Gonad versus intestine proteome from single adult Caenorhabditis elegans (rows 1–348 of 1392)

Single gonads and single intestines were dissected from adult wild-type hermaphrodites and compared by label-free mass spectrometry. The gonad is dominated by proliferating and meiotic germ cells and oocytes. The intestine is a digestive, absorptive and lipid-metabolising epithelium.

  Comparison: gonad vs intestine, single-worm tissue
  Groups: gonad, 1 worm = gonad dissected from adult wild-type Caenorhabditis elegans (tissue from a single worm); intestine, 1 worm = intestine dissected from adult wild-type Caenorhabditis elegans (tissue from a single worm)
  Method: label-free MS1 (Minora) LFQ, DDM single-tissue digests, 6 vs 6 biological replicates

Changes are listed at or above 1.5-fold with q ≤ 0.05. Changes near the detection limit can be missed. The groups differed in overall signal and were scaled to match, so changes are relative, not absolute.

Of 2262 proteins compared, 532 were higher and 860 lower in “gonad, 1 worm” than in “intestine, 1 worm”.

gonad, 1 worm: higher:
symbol	name	factor
pgl-1	Guanyl-specific ribonuclease pgl-1	140-fold
ama-1	DNA-directed RNA polymerase II subunit RPB1	140-fold
toe-1	HEAT repeat-containing protein 1 homolog	120-fold
CELE_Y53C12B.1	Utp13 domain-containing protein	120-fold
rbm-34	RNA Binding Motif protein homolog	94-fold
CELE_Y46E12BL.2	NUC173 domain-containing protein	87-fold
F23B12.7	Uncharacterized protein F23B12.7	85-fold
CELE_F13H8.2	Utp12 domain-containing protein	80-fold
CELE_F55F8.2	ATP-dependent RNA helicase	77-fold
aly-2	FoP_duplication domain-containing protein	71-fold
ddx-27	RNA helicase	68-fold
C24H12.4	ATP-dependent RNA helicase	65-fold
nmy-2	Non-muscle MYosin	62-fold
nol-6	Nucleolar protein 6	58-fold
npp-1	Nup54 domain-containing protein	58-fold
rpb-2	DNA-directed RNA polymerase II subunit RPB2	51-fold
nmy-1	Non-muscle MYosin	49-fold
npp-8	Nuclear Pore complex Protein	48-fold
let-716	S1 motif domain-containing protein	47-fold
snrp-200	U5 small nuclear ribonucleoprotein 200 kDa helicase	47-fold
B0511.6	ATP-dependent RNA helicase	46-fold
ddx-19	RNA helicase	46-fold
tcer-1	WW domain-containing protein	40-fold
CELE_Y75B8A.7	U3 small nucleolar ribonucleoprotein protein MPP10	40-fold
ucr-2.3	Peptidase_M16 domain-containing protein	40-fold
ccar-1	SAP domain-containing protein	38-fold
top-2	DNA topoisomerase 2 top-2	38-fold
prp-8	Pre-mRNA-splicing factor 8 homolog	37-fold
CELE_Y23H5B.5	U3 small nucleolar RNA-associated protein 15 homolog	37-fold
wdr-12	Ribosome biogenesis protein WDR12 homolog	36-fold
cey-2	CSD domain-containing protein	32-fold
pro-1	Pre-rRNA-processing protein pro-1	32-fold
cey-3	CSD domain-containing protein	30-fold
pro-2	Nucleolar complex protein 2 homolog	30-fold
rrp-1	Ribosomal RNA processing protein 1 homolog	28-fold
CELE_K05C4.5	WD_REPEATS_REGION domain-containing protein	28-fold
glh-1	ATP-dependent RNA helicase glh-1	27-fold
adr-1	A-to-I RNA editing regulator adr-1	26-fold
rpa-1	Probable replication factor A 73 kDa subunit	26-fold
mlc-4	Myosin regulatory light chain	26-fold
mtr-4	mRNA transport homolog 4	26-fold
fln-1	Calponin-homology (CH) domain-containing protein	26-fold
Y54E10A.10	Ribosome production factor 2 homolog	26-fold
K12H4.3	Ribosome biogenesis protein BRX1 homolog	26-fold
let-711	CCR4-NOT transcription complex subunit let-711	25-fold
Y48B6A.1	Ribosome biogenesis protein BOP1 homolog	24-fold
prp-21	Pre-RNA processing 21	24-fold
nono-1	NONO (Conserved nuclear protein, aka PSF) homolog	24-fold
npp-7	Nuclear Pore complex Protein	22-fold
CELE_T02H6.1	WD_REPEATS_REGION domain-containing protein	21-fold
eftu-2	Tr-type G domain-containing protein	21-fold
prp-9	Matrin-type domain-containing protein	21-fold
npp-12	Nuclear Pore complex Protein	21-fold
nxf-1	Nuclear RNA export factor 1	20-fold
mrg-1	Mortality factor related protein 1	20-fold
CELE_H06I04.3	Putative rRNA methyltransferase	20-fold
C53H9.2	CP-type G domain-containing protein	20-fold
C48B6.2	U3 small nucleolar ribonucleoprotein protein imp3	20-fold
rbm-26	C3H1-type domain-containing protein	20-fold
sftb-1	SF3b1 domain-containing protein	19-fold
ZK512.2	Probable ATP-dependent RNA helicase DDX55 homolog	19-fold
F44E2.8	Uncharacterized protein F44E2.8	19-fold
lpd-6	Brix domain-containing protein	19-fold
C47B2.2	Uracil phosphoribosyltransferase homolog	19-fold
emb-4	AAA_12 domain-containing protein	19-fold
gldi-11	SURF6 homolog gldi-11	19-fold
sap-49	Splicing factor 3B subunit 4	19-fold
srrt-1	Serrate RNA effector molecule homolog	18-fold
npp-11	Nuclear Pore complex Protein	18-fold
npp-16	Nuclear pore complex protein npp-16	18-fold
frm-1	Moesin/ezrin/radixin homolog 1	17-fold
cra-1	N-terminal acetyltransferase B complex subunit NAA25 homolog	17-fold
ngp-1	Nucleolar GTP-binding protein 2	17-fold
C18A3.3	Probable rRNA-processing protein EBP2 homolog	17-fold
CELE_W07E6.2	NLE domain-containing protein	17-fold
spt-5	Transcription elongation factor SPT5	16-fold
attf-2	AT hook Transcription Factor family	16-fold
spt-16	FACT complex subunit spt-16	16-fold
lpd-7	Pescadillo homolog	16-fold
npp-13	Nuclear pore protein	16-fold
hmg-12	High mobility group protein hmg-12	16-fold
T07C4.3	ANK_REP_REGION domain-containing protein	15-fold
CELE_T10B5.3	Utp12 domain-containing protein	15-fold
nath-10	RNA cytidine acetyltransferase	15-fold
ifet-1	Translational repressor ifet-1	15-fold
C02B10.4	RRM domain-containing protein	15-fold
CELE_F07E5.5	CCHC-type domain-containing protein	15-fold
emb-5	Suppressor of Ty 6 homolog	15-fold
asb-1	ATP synthase F(0) complex subunit B1, mitochondrial	14-fold
C16C10.8	Uncharacterized protein C16C10.8	14-fold
3E324	WD repeat-containing protein 55	14-fold
mog-2	Probable U2 small nuclear ribonucleoprotein A'	14-fold
npp-10	Nuclear pore complex protein Nup98-Nup96	14-fold
unc-15	Paramyosin	13-fold
sftb-6	Splicing factor 3B subunit 6-like protein	13-fold
spat-2	Suppressor of PAr-Two defect	13-fold
cle-1	Endostatin domain-containing protein	12-fold
CELE_Y57A10A.27	Armadillo repeat-containing protein 4	12-fold
his-40	Histone H3	12-fold
sart-3	Spliceosome associated factor 3, U4/U6 recycling protein	12-fold
dnj-11	DnaJ homolog subfamily C member 2	12-fold
CELE_K04C2.2	DNA polymerase V	12-fold

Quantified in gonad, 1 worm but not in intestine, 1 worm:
gene	description	replicates_detected
hrde-1	Argonaute protein hrde-1	6/6
rbd-1	RBD (RNA binding domain) protein	6/6
hsr-9	Protein hsr-9	6/6
utp-20	DRIM domain-containing protein	6/6
CELE_F49D11.10	WD_REPEATS_REGION domain-containing protein	6/6
CELE_F55F10.1	Midasin	6/6
CELE_Y45F10D.7	WD_REPEATS_REGION domain-containing protein	6/6
CELE_Y61A9LA.10	Bms1-type G domain-containing protein	6/6
him-3	HORMA domain-containing protein	6/6
smc-3	Structural maintenance of chromosomes protein 3	6/6
clik-1	CaLponIn-liKe proteins	6/6
CELE_ZK792.5	Nucleolar protein 9	6/6
rpoa-2	DNA-directed RNA polymerase I subunit RPA2 homolog	6/6
CELE_F27C1.6	Small-subunit processome	6/6
hil-4	Histone H1.4	6/6
CELE_Y94H6A.5	RNA helicase	6/6
CELE_T06E6.1	WD repeat-containing protein 74	6/6
C37H5.5	Nucleolar complex protein 3 homolog	6/6
acin-1	ACINus (Mammalian Apoptotic Chromatin condensation Inducer in the Nucleus) homolog	6/6
ani-2	Anillin-like protein 2	6/6
ZK795.3	Brix domain-containing protein ZK795.3	6/6
rpc-1	DNA-directed RNA polymerase subunit	6/6
pro-3	Protein SDA1 homolog	6/6
T27F2.1	Uncharacterized protein T27F2.1	6/6
nol-16	Nucleolar protein 16	6/6
pqn-53	Prion-like-(Q/N-rich)-domain-bearing protein	6/6
htp-1	HORMA domain-containing protein	6/6
cbl-1	cystathionine gamma-lyase	5/6
E02H1.1	Probable dimethyladenosine transferase	6/6
morc-1	ATPase morc-1	6/6
ddx-52	ATP-dependent RNA helicase	6/6
mac-1	Protein mac-1	6/6
CELE_D2030.3	Fanconi anemia group I protein	6/6
let-418	Protein let-418	6/6
cdc-5l	Cell Division Cycle related	6/6
sftb-2	PSP domain-containing protein	6/6
syf-1	SYF pre-mRNA splicing factor homolog	6/6
CELE_F54C9.9	Protein KRI1 homolog	6/6
syf-3	SYF pre-mRNA splicing factor homolog	6/6
sun-1	Sun domain-containing protein 1	6/6

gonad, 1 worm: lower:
gene	description	factor
nep-17	NEPrilysin metallopeptidase family	1300-fold
CELE_F28B4.3	C-type LECtin	550-fold
CELE_ZK6.11	CUB_2 domain-containing protein	530-fold
C18B2.5	G domain-containing protein	280-fold
fard-1	Fatty acyl-CoA reductase	270-fold
nrfl-1	Na(+)/H(+) exchange regulatory cofactor-like protein nrfl-1	230-fold
pmp-5	ABC transmembrane type-1 domain-containing protein	210-fold
ugt-46	Putative UDP-glucuronosyltransferase ugt-46	180-fold
acs-5	Long-chain-fatty-acid--CoA ligase	160-fold
hpo-34	ZM domain-containing protein	150-fold
CELE_Y7A5A.1	FAD-binding PCMH-type domain-containing protein	140-fold
spc-1	SPeCtrin	130-fold
immt-1	MICOS complex subunit MIC60-1	120-fold
nspg-9	Nematode Specific Peptide family	120-fold
alh-13	Probable delta-1-pyrroline-5-carboxylate synthase	120-fold
cyp-25a2	CYtochrome P450 family	120-fold
fat-4	Delta(5) fatty acid desaturase fat-4	110-fold
unc-70	Spectrin beta chain	110-fold
pcyt-1	Putative choline-phosphate cytidylyltransferase	100-fold
acs-22	Fatty Acid CoA Synthetase family	96-fold
haf-9	ABC-type antigen peptide transporter	92-fold
clec-63	C-type LECtin	86-fold
lron-7	LRRCT domain-containing protein	83-fold
acds-10	ACaD (ACAD, acyl-CoA Dehydrogenase) Sequence homolog	82-fold
cyp-35c1	CYtochrome P450 family	81-fold
CELE_T12B3.3	GP-PDE domain-containing protein	78-fold
fat-7	Delta(9)-fatty-acid desaturase fat-7	63-fold
fat-6	Delta(9)-fatty-acid desaturase fat-6	58-fold
CELE_R10H10.3	CUB domain-containing protein	57-fold
CELE_Y37E11AM.3	3-dehydrosphinganine reductase	53-fold
asp-13	Peptidase A1 domain-containing protein	52-fold
elo-2	Long chain fatty acid elongase 2	52-fold
gly-5	Polypeptide N-acetylgalactosaminyltransferase 5	50-fold
vha-16	V-type proton ATPase subunit	50-fold
ucr-2.1	Ubiquinol-Cytochrome c oxidoReductase complex	50-fold
dhs-9	DeHydrogenases, Short chain	45-fold
act-5	Actin	44-fold
CELE_F38B6.4	Trifunctional purine biosynthetic protein adenosine-3	43-fold
apy-1	Apyrase apy-1	43-fold
decr-1.1	Uncharacterized oxidoreductase F53C11.3	43-fold
sptl-1	Serine palmitoyltransferase 1	42-fold
emb-8	NADPH--cytochrome P450 reductase	41-fold
lipl-5	Lipase lipl-5	40-fold
CELE_F42A10.6	MD-2-related lipid-recognition domain-containing protein	40-fold
pab-2	Polyadenylate-binding protein	39-fold
fitm-2	Acyl-coenzyme A diphosphatase FITM2	39-fold
lys-8	LYSozyme	38-fold
fat-2	Delta(12) fatty acid desaturase fat-2	38-fold
clec-150	C-type lectin domain-containing protein	37-fold
ucr-2.2	Peptidase_M16 domain-containing protein	36-fold
CELE_K06G5.1	VWFA domain-containing protein	36-fold
CELE_F59B1.2	Secreted protein	35-fold
ads-1	Alkyldihydroxyacetonephosphate synthase	35-fold
alh-4	Aldehyde dehydrogenase	35-fold
K11H3.3	Putative tricarboxylate transport protein, mitochondrial	35-fold
CELE_F38A1.8	SRP54 domain-containing protein	34-fold
acox-1.2	Acyl-coenzyme A oxidase acox-1.2	34-fold
ugt-62	UDP-glucuronosyltransferase	33-fold
CELE_R12C12.9	Lysosomal cobalamin transporter	33-fold
vha-15	Probable V-type proton ATPase subunit H 2	32-fold
CELE_T09B4.8	Alanine--glyoxylate aminotransferase 2, mitochondrial	32-fold
ugt-23	UDP-glucuronosyltransferase	31-fold
ncs-2	Neuronal calcium sensor 2	30-fold
lys-4	LYSozyme	29-fold
vha-8	V-type proton ATPase subunit E	29-fold
vha-14	V-type proton ATPase subunit D	28-fold
gldc-1	Glycine cleavage system P protein	28-fold
folt-2	Folate-like transporter 2	27-fold
hpo-8	Very-long-chain (3R)-3-hydroxyacyl-CoA dehydratase hpo-8	27-fold
elo-5	Long chain fatty acid elongase 5	27-fold
B0495.7	Putative endoplasmic reticulum metallopeptidase 1-A	27-fold
acox-1.1	Acyl-coenzyme A oxidase acox-1.1	26-fold
vha-12	V-type proton ATPase subunit B 1	25-fold
CELE_Y53F4B.18	Amidase domain-containing protein	25-fold
nra-4	Nicotinic receptor-associated protein 4	25-fold
elo-6	Long chain fatty acid elongase 6	25-fold
rhr-1	Ammonium_transp domain-containing protein	25-fold
aagr-2	P-type domain-containing protein	24-fold
ugt-26	UDP-glucuronosyltransferase	24-fold
T26C12.1	2-hydroxyacyl-CoA lyase 2	23-fold
hrg-7	Aspartic protease 10	23-fold
Y54F10AM.8	Putative phospholipase B-like 3	23-fold
K02F3.2	Probable calcium-binding mitochondrial carrier K02F3.2	23-fold
dhrs-4	Dehydrogenase/reductase SDR family member 4	23-fold
dhs-25	DeHydrogenases, Short chain	22-fold
spl-1	Sphingosine-1-phosphate lyase	21-fold
sft-4	Surfeit locus protein 4 homolog	21-fold
vha-1	V-type proton ATPase 16 kDa proteolipid subunit c 1	21-fold
ile-2	L-type lectin-like domain-containing protein	20-fold
dhs-22	DeHydrogenases, Short chain	20-fold
vha-13	V-type proton ATPase catalytic subunit A	20-fold
CELE_R186.3	Signal recognition particle receptor subunit beta	20-fold
dbt-1	Lipoamide acyltransferase component of branched-chain alpha-keto acid dehydrogenase complex, mitochondrial	19-fold
let-767	Very-long-chain 3-oxooacyl-coA reductase let-767	19-fold
nrf-5	Nose resistant to fluoxetine protein 5	19-fold
CELE_F28H7.3	Lipase_3 domain-containing protein	19-fold
nlt-1	Non-specific lipid-transfer protein-like 1	19-fold
bcat-1	Branched-chain-amino-acid aminotransferase, cytosolic	19-fold
vha-11	V-type proton ATPase subunit C	19-fold
fat-1	Omega-3 fatty acid desaturase fat-1	19-fold
vha-19	V-type proton ATPase subunit S1	19-fold
vha-2	V-type proton ATPase 16 kDa proteolipid subunit c 3	19-fold
CELE_R07E3.1	Pept_C1 domain-containing protein	19-fold

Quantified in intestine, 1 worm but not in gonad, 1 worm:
gene	protein_name	replicates_detected
ifb-2	Intermediate filament protein ifb-2	6/6
irg-7	Protein irg-7	6/6
CELE_T25C12.3	C-type LECtin	6/6
vha-6	V-type proton ATPase 116 kDa subunit a 3	6/6
CELE_Y16B4A.2	Carboxypeptidase	6/6
pcp-3	Prolyl Carboxy Peptidase like	6/6
CELE_R09H10.5	EGF-like domain-containing protein	6/6
T16G12.1	Putative aminopeptidase-2	6/6
lfi-1	Lin-5 (Five) Interacting protein	6/6
eps-8	SH3 domain-containing protein	6/6
pcp-2	Prolyl Carboxy Peptidase like	6/6
ifd-2	Intermediate filament protein ifd-2	6/6
ctsa-3.1	Serine carboxypeptidase ctsa-3.1	6/6
C12D12.1	IgGFc_binding domain-containing protein	6/6
CELE_F46G10.1	BTB domain-containing protein	6/6
CELE_F54E2.1	CUB_2 domain-containing protein	6/6
nep-22	NEPrilysin metallopeptidase family	6/6
nspg-10	Nematode Specific Peptide family	6/6
pho-1	Intestinal acid phosphatase	6/6
pcp-4	Prolyl Carboxy Peptidase like	6/6
ifc-1	Intermediate filament protein ifc-1	6/6
ifd-1	Intermediate filament protein ifd-1	6/6
F56F10.1	Putative serine protease F56F10.1	6/6
CELE_K08D8.6	CUB_2 domain-containing protein	6/6
pept-1	Peptide transporter family 1	6/6
slc-25a10	Mitochondrial dicarboxylate carrier	6/6
ifp-1	Intermediate filament protein ifp-1	6/6
pmp-1	Peroxisomal Membrane Protein related	6/6
C26B9.5	Serine protease K12H4.7	6/6
C49C3.4	EGF-like domain-containing protein	6/6
pbo-1	EF-hand domain-containing protein	6/6
vwa-8	VWFA domain-containing protein	6/6
CELE_F49E2.2	SH3 domain-containing protein	6/6
ifo-1	Intermediate Filament Organize	6/6
abt-4	ABC Transporter family	6/6
acl-7	Dihydroxyacetone phosphate acyltransferase	6/6
pcp-1	Putative serine protease pcp-1	6/6
hum-5	Heavy chain, Unconventional Myosin	6/6
gfi-1	GEI-4 (Four) Interacting protein	6/6
pgp-2	p-GlycoProtein related	6/6
CELE_R08E3.1	EGF-like domain-containing protein	6/6
itx-1	InTestinal NeureXin-like	6/6
ugt-47	Putative UDP-glucuronosyltransferase ugt-47	6/6
dnj-7	J domain-containing protein	6/6
C18E9.5	Conserved domain protein	6/6
C03F11.3	Uncharacterized protein C03F11.3	6/6
nspg-13	Nematode Specific Peptide family	6/6
CELE_F37C4.6	Amino_oxidase domain-containing protein	6/6
CELE_T08B1.1	MFS domain-containing protein	6/6
faah-2	Amidase domain-containing protein	6/6
pmp-2	Peroxisomal Membrane Protein related	6/6
C05D2.8	DUF3598 domain-containing protein	6/6
drd-5	Dietary restriction down regulated	6/6
nrf-6	Nose resistant to fluoxetine protein 6	6/6
nhx-2	Na(+)/H(+) exchanger protein 2	6/6
fat-3	Delta(6)-fatty-acid desaturase fat-3	6/6
inx-15	Innexin	6/6
C24B9.3	VWFA domain-containing protein	6/6
CELE_Y49E10.16	Lipase_3 domain-containing protein	6/6
acl-2	Putative 1-acyl-sn-glycerol-3-phosphate acyltransferase acl-2	6/6
dhs-18	DeHydrogenases, Short chain	6/6
dhs-30	Rhodanese domain-containing protein	6/6
sgk-1	Serine/threonine-protein kinase sgk-1	6/6
mct-4	MFS_4 domain-containing protein	6/6
C49A9.9	FHA domain-containing protein	6/6
C29F3.7	CUB_2 domain-containing protein	6/6
CELE_Y25C1A.13	Delta(3,5)-Delta(2,4)-dienoyl-CoA isomerase, mitochondrial	6/6
B0395.3	Carn_acyltransf domain-containing protein	6/6
hpo-6	CUB_2 domain-containing protein	6/6
inx-16	Innexin-16	6/6
gba-4	Putative glucosylceramidase 4	5/6
faah-3	Amidase domain-containing protein	6/6
C49C8.5	Fibrinogen C-terminal domain-containing protein	6/6
C52B11.5	NF-kappa-B inhibitor-interacting Ras-like protein 1	6/6
C05D12.3	EGF-like domain-containing protein	6/6
prx-14	Peroxisomal membrane protein PEX14	6/6
ept-1	EthanolaminePhosphoTransferase 1 homolog	6/6
CELE_T05C3.6	PLD phosphodiesterase domain-containing protein	6/6
aqp-4	AQuaPorin or aquaglyceroporin related	6/6
amt-4	Ammonium transporter	6/6
hum-4	Heavy chain, Unconventional Myosin	6/6
CELE_K11H12.4	CUB_2 domain-containing protein	6/6
C18A11.3	DUF4309 domain-containing protein	6/6
cyp-35a2	CYtochrome P450 family	6/6
CELE_T01D3.6	IgGFc-binding protein-like	6/6
CELE_W04B5.3	Galectin domain-containing protein	6/6
cyp-37a1	CYtochrome P450 family	6/6
ptr-24	SSD domain-containing protein	6/6
CELE_T19D12.1	VWFA domain-containing protein	6/6
CELE_F56D5.6	FK506-binding protein 5-like	6/6
CELE_Y73B6BL.31	TPT domain-containing protein	6/6
sel-1	S5 DRBM domain-containing protein	6/6
dhcr-24	Delta(24)-sterol reductase homolog dhcr-24	6/6
abhd-3.1	Hydrolase_4 domain-containing protein	6/6
CELE_F58F9.3	Restriction endonuclease	6/6
ipla-1	Intracellular phospholipase A1	6/6
CELE_ZK899.2	Acyltransferase 3 domain-containing protein	6/6
CELE_T24C12.3	PfkB domain-containing protein	6/6
R07B1.3	Uncharacterized protein R07B1.3	6/6
cpt-5	Carn_acyltransf domain-containing protein	6/6
daf-36	Cholesterol 7-desaturase	6/6
C50F4.1	CHK domain-containing protein	6/6
acs-7	Acyl-CoA synthetase 7	6/6

Proteins higher in gonad are dominated by nucleolar ribosome-biogenesis factors (Utp12, Utp13, Mpp10, nol-6), RNA polymerase II subunits, splicing factors, the P-granule protein pgl-1 and the meiotic axis protein him-3. Proteins higher in intestine include brush-border and digestive proteins (ifb-2, vha-6, carboxypeptidases, aminopeptidase) and lipid-metabolism enzymes such as the desaturases fat-4, fat-6 and fat-7. Differences of this size reflect tissue identity, and manual dissection may leave small amounts of neighbouring tissue attached.